== NADH-cytochrome b5 reductase 2 (cyb5r2), Danio rerio [Q0P487] ==

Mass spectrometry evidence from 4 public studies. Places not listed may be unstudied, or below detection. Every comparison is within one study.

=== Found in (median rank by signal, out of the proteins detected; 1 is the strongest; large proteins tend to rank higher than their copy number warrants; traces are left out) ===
- liver	no. 590 of 5200 (1 study)
- gut	no. 240 of 480 (1 study)
- brain	no. 470 of 800 (1 study)
- PAC2 cells	no. 2000 of 6400 (1 study)

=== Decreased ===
- day 28 (late stationary phase) vs day 4 (early exponential phase), in zebrafish PAC2 embryonic cell line cultured cells: 6.5x (n=3)